**tagE (Poly(glycerol-phosphate) alpha-glucosyltransferase) in Bacillus subtilis [P13484]**

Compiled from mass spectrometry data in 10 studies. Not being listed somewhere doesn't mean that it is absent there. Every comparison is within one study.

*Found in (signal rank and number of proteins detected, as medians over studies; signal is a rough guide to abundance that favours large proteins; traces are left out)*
  pellicle biofilm | #600 of 2500 (1 study)
  cultured cells | #520 of 1600 (7 studies, 340 to 810)
  spores | #680 of 1500 (2 studies, 550 to 810)

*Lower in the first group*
  3% ethanol (60 min) vs untreated, in Bacillus subtilis PY79 wild-type cells: 1.6-fold (n=3)
  3% ethanol (60 min) vs untreated, in stressosome deletion strain, in Bacillus subtilis PY79 cells with clean deletion of rsbRA-rsbS and all other stressosome components: 1.9-fold (n=3)
  3% ethanol (60 min) vs untreated, in rsbRA/rsbS stop-codon strain, in Bacillus subtilis PY79 cells with stop codons in rsbRA and rsbS and deletion of other stressosome components: 1.8-fold (n=3)
  transition phase vs late exponential phase, (p)ppGpp0 mutant, in Bacillus subtilis 168 cells grown in LB: 1.5-fold (n=4)